**LOC100275494 – Sulfurtransferase, Zea mays [A0A1D6KFZ0]**

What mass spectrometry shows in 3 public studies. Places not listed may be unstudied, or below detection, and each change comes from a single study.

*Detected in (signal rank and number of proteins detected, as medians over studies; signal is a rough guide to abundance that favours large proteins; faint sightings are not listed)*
root	no. 660 of 1600 (2 studies, 330 to 990)
leaf	no. 1000 of 1600 (2 studies, 900 to 1200)

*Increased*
water stress vs well-watered, in leaves of drought-sensitive popcorn inbred line L61 (Zea mays var. everta): 1.7-fold (n=3)